## FAM11A (Transmembrane protein 185B) in Homo sapiens

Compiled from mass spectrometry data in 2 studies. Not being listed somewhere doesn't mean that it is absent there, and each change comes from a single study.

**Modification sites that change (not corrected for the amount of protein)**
- S155 phosphorylation (B3KY49): Salmonella infection (30 min) vs uninfected [human HCT116 cells]: 1.8x lower (n=3)
- S155 phosphorylation (B3KY49): Salmonella infection (2 h) vs uninfected [human HCT116 cells]: 1.6x lower (n=3)
- S155 phosphorylation (B3KY49): 4 days vs 0 min of differentiation [human pluripotent stem cells differentiating into cerebral organoids]: 1.4x lower (n=4)